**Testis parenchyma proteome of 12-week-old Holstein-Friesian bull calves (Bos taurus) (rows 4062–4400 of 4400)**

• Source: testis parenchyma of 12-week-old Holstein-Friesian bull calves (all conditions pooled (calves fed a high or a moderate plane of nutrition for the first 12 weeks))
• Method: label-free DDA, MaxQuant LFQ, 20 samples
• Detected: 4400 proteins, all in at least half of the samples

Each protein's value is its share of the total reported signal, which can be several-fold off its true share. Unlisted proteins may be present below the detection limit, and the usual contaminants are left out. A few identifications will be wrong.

| Gene | Protein name | Amount (ppm) |
| --- | --- | --- |
| TANK | Uncharacterized protein | 5.2 |
| RFC4 | Replication factor C (Activator 1) 4, 37kDa | 5.2 |
| GCC1 | Uncharacterized protein | 5.2 |
| PON3 | Paraoxonase 3 | 5.2 |
| NSL1 | NSL1 protein | 5.2 |
| NDUFAF7 | Protein arginine methyltransferase NDUFAF7, mitochondrial | 5.2 |
| RPS6KC1 | Uncharacterized protein | 5.2 |
| PANK4 | Uncharacterized protein | 5.2 |
| HOMER3 | Uncharacterized protein | 5.2 |
| HMG20B | SWI/SNF-related matrix-associated actin-dependent regulator of chromatin subfamily E member 1-related | 5.2 |
| TBCEL | Uncharacterized protein | 5.2 |
| VNN1 | Pantetheinase | 5.1 |
| SECISBP2 | Uncharacterized protein | 5.1 |
| SDHAF2 | Succinate dehydrogenase assembly factor 2, mitochondrial | 5.1 |
| JMY | Uncharacterized protein | 5.1 |
| SIRPA | Tyrosine-protein phosphatase non-receptor type substrate 1 | 5.1 |
| FRMD4A | Uncharacterized protein | 5.1 |
| PAM16 | Magmas-like protein | 5.1 |
| BCKDK | Branched-chain alpha-ketoacid dehydrogenase kinase | 5.1 |
| UBE4A | Ubiquitin conjugation factor E4 A | 5 |
| INPP5B | Uncharacterized protein | 5 |
| RDH10 | Retinol dehydrogenase 10 | 5 |
| ACADL | Uncharacterized protein | 5 |
| WDR47 | Uncharacterized protein | 5 |
| NAT10 | RNA cytidine acetyltransferase | 5 |
| ZNF143 | Zinc finger protein 143 | 5 |
| IVNS1ABP | Uncharacterized protein | 5 |
| PAK4 | Uncharacterized protein | 5 |
| SCAF1 | Uncharacterized protein | 5 |
| RFC2 | Replication factor C subunit 2 | 5 |
| ADAMTSL4 | Uncharacterized protein | 5 |
| SMUG1 | Single-strand selective monofunctional uracil DNA glycosylase | 4.9 |
| COPZ2 | Uncharacterized protein | 4.9 |
| DMAP1 | DNA methyltransferase 1 associated protein 1 | 4.9 |
| PUS7 | Pseudouridylate synthase 7 homolog | 4.9 |
| DPY19L1 | Uncharacterized protein | 4.9 |
| AGTRAP | Angiotensin II receptor-associated protein | 4.9 |
| GPALPP1 | GPALPP motifs-containing protein 1 | 4.9 |
| CEP120 | Centrosomal protein of 120 kDa | 4.9 |
| COQ8A | Atypical kinase COQ8A, mitochondrial | 4.9 |
| MORF4L1 | Uncharacterized protein | 4.8 |
| LOC514257 | Solute carrier family 23 member 2 | 4.8 |
| PDLIM2 | PDZ and LIM domain protein 2 | 4.8 |
| VWF | von Willebrand factor | 4.8 |
| PRPF39 | PRPF39 protein | 4.8 |
| C5H12ORF11 | Chromosome 12 open reading frame 11 ortholog | 4.8 |
| PDCL | Phosducin-like protein | 4.8 |
| SHBG | SHBG protein | 4.8 |
| RAP1A | Ras-related protein Rap-1A | 4.8 |
| PCDH1 | Uncharacterized protein | 4.7 |
| FYTTD1 | UAP56-interacting factor | 4.7 |
| INTS14 | Integrator complex subunit 14 | 4.7 |
| MPDZ | Uncharacterized protein | 4.7 |
| DICER1 | Endoribonuclease Dicer | 4.7 |
| TLDC1 | MTOR associated protein, eak-7 homolog | 4.7 |
| ACSL3 | Uncharacterized protein | 4.7 |
| C17orf75 | Uncharacterized protein | 4.7 |
| ARHGAP45 | Uncharacterized protein | 4.7 |
| TARS2 | Uncharacterized protein | 4.7 |
| FAM171A1 | Uncharacterized protein | 4.7 |
| C1orf168 | FYN-binding protein 2 | 4.6 |
| OAS1Y | 2'-5' oligoadenylate synthase | 4.6 |
| KRAS | Uncharacterized protein | 4.6 |
| DBR1 | Debranching enzyme homolog 1 | 4.6 |
| ELAVL2 | ELAV-like protein | 4.6 |
| GTPBP10 | GTP-binding protein 10 | 4.6 |
| SCYL2 | Uncharacterized protein | 4.6 |
| CTPS | CTP synthase | 4.6 |
| PPP1R1B | Protein phosphatase 1 regulatory subunit 1B | 4.6 |
| PHC3 | Uncharacterized protein | 4.6 |
| GFPT2 | Glutamine--fructose-6-phosphate aminotransferase [isomerizing] 2 | 4.5 |
| GGPS1 | Geranylgeranyl pyrophosphate synthase | 4.5 |
| PLD4 | Uncharacterized protein | 4.5 |
| CDC34 | Uncharacterized protein | 4.5 |
| USP53 | Uncharacterized protein | 4.5 |
| F1N483 | Uncharacterized protein | 4.5 |
| CEACAM1 | Uncharacterized protein | 4.5 |
| ARRB2 | Beta-arrestin-2 | 4.4 |
| PROC | Vitamin K-dependent protein C | 4.4 |
| WASHC5 | Uncharacterized protein | 4.4 |
| ENO2 | ENO2 protein | 4.4 |
| ITFG1 | Integrin alpha FG-GAP repeat containing 1 | 4.4 |
| CIZ1 | Uncharacterized protein | 4.4 |
| XIAP | Uncharacterized protein | 4.4 |
| MICU1 | Calcium uptake protein 1, mitochondrial | 4.4 |
| TBL3 | Transducin beta-like protein 3 | 4.4 |
| SELENOP | Selenoprotein P | 4.3 |
| MAP4K5 | Mitogen-activated protein kinase kinase kinase kinase | 4.3 |
| CASP8 | Caspase 8 | 4.3 |
| EDEM3 | alpha-1,2-Mannosidase | 4.3 |
| ARHGAP12 | ARHGAP12 protein | 4.3 |
| WDR26 | WD repeat domain 26 | 4.3 |
| LOC616948 | TRIM | 4.3 |
| CEP55 | Uncharacterized protein | 4.3 |
| CARD19 | Caspase recruitment domain-containing protein 19 | 4.3 |
| FEZ1 | Fasciculation and elongation protein zeta 1 (Zygin I) | 4.2 |
| UIMC1 | Uncharacterized protein | 4.2 |
| TMEM65 | Transmembrane protein 65 | 4.2 |
| CLPB | Mitochondrial disaggregase | 4.2 |
| CTR9 | Uncharacterized protein | 4.2 |
| MEGF6 | Uncharacterized protein | 4.2 |
| ARHGEF2 | Uncharacterized protein | 4.2 |
| ZMYM3 | Uncharacterized protein | 4.1 |
| CNNM3 | Uncharacterized protein | 4.1 |
| WIPI2 | WD repeat domain, phosphoinositide interacting 2 | 4.1 |
| PDE5A | cGMP-specific 3',5'-cyclic phosphodiesterase | 4.1 |
| PI4K2A | PI4K2A protein | 4.1 |
| UBE2F | NEDD8-conjugating enzyme UBE2F | 4.1 |
| PTS | 6-pyruvoyl tetrahydrobiopterin synthase | 4.1 |
| C1QTNF1 | C1QTNF1 protein | 4.1 |
| HICE1 | HEC1/NDC80 interacting, centrosome associated 1 | 4.1 |
| PCF11 | Uncharacterized protein | 4.1 |
| SPA17 | Sperm surface protein Sp17 | 4.1 |
| WFS1 | Uncharacterized protein | 4.1 |
| STK38L | STK38L protein | 4.1 |
| PHF10 | PHD finger protein 10 | 4.1 |
| BCL7A | Uncharacterized protein | 4.1 |
| HSPA4L | Uncharacterized protein | 4.1 |
| CYBB | NADPH oxidase 2 | 4.1 |
| CD93 | Uncharacterized protein | 4.1 |
| N6AMT1 | N6AMT1 protein | 4 |
| MINDY2 | Ubiquitin carboxyl-terminal hydrolase MINDY-2 | 4 |
| HDAC5 | Histone deacetylase | 4 |
| ETNK2 | Uncharacterized protein | 4 |
| SFR1 | Uncharacterized protein | 4 |
| MRPL9 | Large ribosomal subunit protein bL9m | 4 |
| CPB2 | Carboxypeptidase B2 | 4 |
| ELAC2 | Uncharacterized protein | 4 |
| PPP4C | Serine/threonine-protein phosphatase 4 catalytic subunit | 4 |
| WDR70 | WD repeat-containing protein 70 | 4 |
| TSC2 | Uncharacterized protein | 4 |
| APBB1IP | Amyloid beta (A4) protein-binding, family B, member 1 interacting protein | 4 |
| E1BCW0 | Serine protease HGFAC | 4 |
| FMR1NB | Uncharacterized protein | 4 |
| KIAA0408 | Uncharacterized protein | 4 |
| FUK | FUK protein | 4 |
| NUMB | Uncharacterized protein | 4 |
| ABCF2 | ATP-binding cassette sub-family F member 2 | 4 |
| MTMR6 | Uncharacterized protein | 4 |
| HSF1 | Heat shock factor protein 1 | 4 |
| ANKRD28 | Uncharacterized protein | 3.9 |
| CLN5 | Bis(monoacylglycero)phosphate synthase CLN5 | 3.9 |
| TAF11 | TAF11 RNA polymerase II, TATA box binding protein (TBP)-associated factor, 28kDa | 3.9 |
| EXOSC4 | Exosome complex component RRP41 | 3.9 |
| FOXJ3 | Uncharacterized protein | 3.9 |
| APBB1 | Amyloid beta (A4) protein-binding, family B, member 1 (Fe65) | 3.9 |
| BCR | Uncharacterized protein | 3.9 |
| ACP2 | Lysosomal acid phosphatase | 3.9 |
| INPP1 | Inositol polyphosphate 1-phosphatase | 3.9 |
| LYRM7 | Complex III assembly factor LYRM7 | 3.9 |
| CIC | Uncharacterized protein | 3.9 |
| E1B9G8 | Rho/Rac guanine nucleotide exchange factor 18 | 3.9 |
| DPH5 | Diphthine methyl ester synthase | 3.9 |
| FBXO6 | F-box only protein 6 | 3.8 |
| ADD2 | Uncharacterized protein | 3.8 |
| FHIT | Bis(5'-adenosyl)-triphosphatase | 3.8 |
| NOSIP | Nitric oxide synthase-interacting protein | 3.8 |
| PDPK1 | Uncharacterized protein | 3.8 |
| MRPL21 | Large ribosomal subunit protein bL21m | 3.8 |
| POLR3C | DNA-directed RNA polymerase III subunit RPC3 | 3.8 |
| AMDHD2 | N-acetylglucosamine-6-phosphate deacetylase | 3.8 |
| NEDD4 | Uncharacterized protein | 3.7 |
| CNOT4 | Uncharacterized protein | 3.7 |
| GNPTG | N-acetylglucosamine-1-phosphotransferase subunit gamma | 3.7 |
| TOR1A | TOR1A protein | 3.7 |
| MED4 | Mediator of RNA polymerase II transcription subunit 4 | 3.7 |
| PNKP | Uncharacterized protein | 3.7 |
| G3MYB7 | Uncharacterized protein | 3.7 |
| ASAP2 | Uncharacterized protein | 3.7 |
| NEXN | Uncharacterized protein | 3.7 |
| C22H3ORF19 | Chromosome 3 open reading frame 19 ortholog | 3.7 |
| DCAF8 | Uncharacterized protein | 3.7 |
| DHX29 | ATP-dependent RNA helicase DHX29 | 3.7 |
| TRAPPC12 | Uncharacterized protein | 3.7 |
| VMAC | Vimentin-type intermediate filament-associated coiled-coil protein | 3.7 |
| MRPL4 | Large ribosomal subunit protein uL4m | 3.6 |
| INPP5D | Uncharacterized protein | 3.6 |
| LYN | Tyrosine-protein kinase | 3.6 |
| RIC8A | Chaperone Ric-8A | 3.6 |
| MEF2C/MEF2A | Myocyte-specific enhancer factor 2C | 3.6 |
| MED15 | MED15 protein | 3.6 |
| CAMSAP1 | Uncharacterized protein | 3.6 |
| GULP1 | Uncharacterized protein | 3.6 |
| GSK3A | GSK3A protein | 3.5 |
| MGA | Uncharacterized protein | 3.5 |
| AZI2 | 5-azacytidine-induced protein 2 | 3.5 |
| GTSF1 | Gametocyte-specific factor 1 | 3.5 |
| DOCK1 | Uncharacterized protein | 3.5 |
| PFKFB2 | 6-phosphofructo-2-kinase/fructose-2,6-bisphosphatase 2 | 3.5 |
| HAUS4 | Uncharacterized protein | 3.5 |
| METTL17 | Ribosome assembly protein METTL17, mitochondrial | 3.5 |
| RRP9 | Uncharacterized protein | 3.5 |
| GIMAP8 | Uncharacterized protein | 3.5 |
| SDHD | Succinate dehydrogenase [ubiquinone] cytochrome b small subunit, mitochondrial | 3.5 |
| PFDN4 | Prefoldin subunit 4 | 3.5 |
| CATHL4 | Cathelicidin-4 | 3.5 |
| TTC19 | Uncharacterized protein | 3.5 |
| ARHGAP35 | Uncharacterized protein | 3.5 |
| PRKCD | Protein kinase C delta type | 3.4 |
| UNC119 | Protein unc-119 homolog A | 3.4 |
| CUGBP1 | CUGBP1 protein | 3.4 |
| TNXB | Uncharacterized protein | 3.4 |
| GNPNAT1 | Glucosamine-phosphate N-acetyltransferase 1 | 3.4 |
| GABPB2 | GA-binding protein subunit beta-2 | 3.4 |
| PPTC7 | Uncharacterized protein | 3.4 |
| NOL3 | Uncharacterized protein | 3.4 |
| FGFR1OP2 | Uncharacterized protein | 3.3 |
| NOVA2 | Uncharacterized protein | 3.3 |
| RBM33 | Uncharacterized protein | 3.3 |
| TAB3 | TGF-beta activated kinase 1 (MAP3K7) binding protein 3 | 3.3 |
| COX15 | Heme A synthase COX15 | 3.3 |
| PDF | Peptide deformylase | 3.3 |
| PIGG | Uncharacterized protein | 3.3 |
| NOL11 | Nucleolar protein 11 | 3.3 |
| CTNNAL1 | Uncharacterized protein | 3.2 |
| RNF141 | RING finger protein 141 | 3.2 |
| TUT1 | Speckle targeted PIP5K1A-regulated poly(A) polymerase | 3.1 |
| JAM3 | JAM3 protein | 3.1 |
| NFIX | Nuclear factor 1 | 3.1 |
| UBR5 | Uncharacterized protein | 3.1 |
| ANAPC13 | Anaphase-promoting complex subunit 13 | 3.1 |
| GPBP1 | Vasculin | 3.1 |
| SMG6 | Uncharacterized protein | 3.1 |
| Q32PF7 | UPF0688 protein C1orf174 homolog | 3.1 |
| RALGAPB | Uncharacterized protein | 3.1 |
| MRPL20 | Large ribosomal subunit protein bL20m | 3.1 |
| IFTAP | Intraflagellar transport-associated protein | 3 |
| SARDH | Uncharacterized protein | 3 |
| CBS | Cystathionine beta-synthase | 3 |
| ST3GAL5 | Lactosylceramide alpha-2,3-sialyltransferase | 3 |
| FAM91A1 | Uncharacterized protein | 3 |
| VPS18 | VPS18 protein | 3 |
| PIAS2 | Uncharacterized protein | 3 |
| INPP5F | Inositol polyphosphate-5-phosphatase F | 3 |
| TXNL4A | Uncharacterized protein | 3 |
| DDX47 | Probable ATP-dependent RNA helicase DDX47 | 3 |
| MRPL53 | Large ribosomal subunit protein mL53 | 3 |
| PREX1 | Uncharacterized protein | 3 |
| CNOT11 | Uncharacterized protein | 3 |
| MAP3K7 | Mitogen-activated protein kinase kinase kinase 7 | 2.9 |
| B4GALT1 | Beta-1,4-galactosyltransferase 1 | 2.9 |
| COG7 | Conserved oligomeric Golgi complex subunit 7 | 2.9 |
| VILL | Uncharacterized protein | 2.9 |
| ZNF384 | Uncharacterized protein | 2.9 |
| INTS1 | Uncharacterized protein | 2.9 |
| SDSL | SDSL protein | 2.9 |
| TBC1D8B | TBC1 domain family member 8B | 2.9 |
| XXYLT1 | Uncharacterized protein | 2.9 |
| RRAGC | Ras-related GTP binding C | 2.8 |
| CPE | Carboxypeptidase E | 2.8 |
| G3N3D8 | Uncharacterized protein | 2.8 |
| MTTP | Microsomal triglyceride transfer protein large subunit | 2.8 |
| MRPL48 | Large ribosomal subunit protein mL48 | 2.8 |
| ATG7 | Uncharacterized protein | 2.8 |
| THBS4/COMP | Thrombospondin-4 | 2.8 |
| HRC | HRC protein | 2.8 |
| SEPHS2 | Uncharacterized protein | 2.7 |
| PHKB | Uncharacterized protein | 2.7 |
| IFT20 | Intraflagellar transport protein 20 homolog | 2.7 |
| POLD2 | DNA polymerase delta subunit 2 | 2.7 |
| ZNF687 | Uncharacterized protein | 2.7 |
| POLR2G | DNA-directed RNA polymerase II subunit RPB7 | 2.7 |
| KXD1 | KxDL motif-containing protein 1 | 2.7 |
| DCP1B | mRNA-decapping enzyme 1B | 2.7 |
| RUFY3 | Uncharacterized protein | 2.7 |
| SERPINB5 | SERPINB5 protein | 2.7 |
| MGAT2 | Uncharacterized protein | 2.7 |
| DTD2 | Uncharacterized protein | 2.6 |
| FAM118B | Protein FAM118B | 2.6 |
| TCF3 | Uncharacterized protein | 2.6 |
| ECHDC2 | Enoyl-CoA hydratase domain-containing protein 2, mitochondrial | 2.6 |
| RFC3 | Replication factor C subunit 3 | 2.6 |
| RBM22 | Pre-mRNA-splicing factor RBM22 | 2.6 |
| EIF2AK4 | Uncharacterized protein | 2.6 |
| OSBPL2 | Oxysterol-binding protein | 2.6 |
| C16H1ORF21 | Chromosome 1 open reading frame 21 ortholog | 2.6 |
| OSBPL6 | Oxysterol-binding protein | 2.6 |
| ADCY9 | Adenylyl CYclase family member (Acy-1)-like | 2.6 |
| ELP5 | Uncharacterized protein | 2.6 |
| MGC151858 | MGC151858 protein | 2.6 |
| DNAAF10 | Dynein axonemal assembly factor 10 | 2.6 |
| EAPP | E2F-associated phosphoprotein | 2.5 |
| EFCAB14 | Uncharacterized protein | 2.5 |
| SCAPER | Uncharacterized protein | 2.5 |
| CCNK | Uncharacterized protein | 2.5 |
| ANKRD17 | Uncharacterized protein | 2.5 |
| PLXNC1 | Uncharacterized protein | 2.4 |
| UEVLD | UEVLD protein | 2.4 |
| PTPRS | Uncharacterized protein | 2.4 |
| HELZ | Uncharacterized protein | 2.4 |
| EXOSC5 | Uncharacterized protein | 2.4 |
| PPCS | PPCS protein | 2.4 |
| RNF115 | Uncharacterized protein | 2.4 |
| KPNA5 | Importin subunit alpha | 2.4 |
| GALNT1 | Polypeptide N-acetylgalactosaminyltransferase 1 | 2.4 |
| VWA1 | von Willebrand factor A domain-containing protein 1 | 2.4 |
| CACHD1 | Uncharacterized protein | 2.3 |
| GORAB | RAB6-interacting golgin | 2.3 |
| ALDH1L2 | 10-formyltetrahydrofolate dehydrogenase | 2.3 |
| PPM1L | Protein phosphatase 1L | 2.3 |
| BTAF1 | Uncharacterized protein | 2.3 |
| TAOK1 | Uncharacterized protein | 2.3 |
| DDX3Y | DEAD box polypeptide 3 Y-linked long isoform | 2.3 |
| HINT3 | Adenosine 5'-monophosphoramidase HINT3 | 2.3 |
| HAUS1 | HAUS augmin-like complex subunit 1 | 2.3 |
| RPUSD2 | Uncharacterized protein | 2.2 |
| SERPINB8 | Serpin B8 | 2.2 |
| WWTR1 | Uncharacterized protein | 2.2 |
| BRIX1 | Ribosome biogenesis protein BRX1 homolog | 2.2 |
| AK4 | Adenylate kinase 4, mitochondrial | 2.2 |
| PIGK | GPI-anchor transamidase | 2.2 |
| G3N0N6 | Uncharacterized protein | 2.2 |
| ANPEP | Aminopeptidase N | 2.2 |
| POU2F1 | POU domain protein | 2.2 |
| GEMIN8 | Gem-associated protein 8 | 2.2 |
| OGFOD1 | Prolyl 3-hydroxylase OGFOD1 | 2.1 |
| PHYH | Phytanoyl-CoA dioxygenase, peroxisomal | 2.1 |
| CRYZL1 | Quinone oxidoreductase-like protein 1 | 2.1 |
| FABP3 | Fatty acid-binding protein, heart | 2.1 |
| EXOC6 | Exocyst complex component | 2 |
| ARMCX1 | Armadillo repeat containing, X-linked 1 | 2 |
| SLC12A4 | Uncharacterized protein | 2 |
| PHF14 | Uncharacterized protein | 1.9 |
| GLTP | Glycolipid transfer protein | 1.9 |
| HSPA12B | HSPA12B protein | 1.9 |
| NOP14 | NOP14 protein | 1.9 |
| CEP57 | Centrosomal protein of 57 kDa | 1.9 |
| GLB1L | Uncharacterized protein | 1.9 |
| ARHGAP18 | Uncharacterized protein | 1.7 |
| WDR73 | Uncharacterized protein | 1.7 |
| ERCC3 | General transcription and DNA repair factor IIH helicase/translocase subunit XPB | 1.7 |
| DLGAP5 | Discs, large (Drosophila) homolog-associated protein 5 | 1.7 |
| SURF2 | Uncharacterized protein | 1.7 |
| BAHD1 | Uncharacterized protein | 1.7 |
| GTF3C3 | Uncharacterized protein | 1.5 |
| CHST14 | Carbohydrate sulfotransferase | 1.5 |
| MDN1 | Midasin | 1.3 |
| BACH1 | Uncharacterized protein | 1.1 |
| SIK3 | Uncharacterized protein | 0.88 |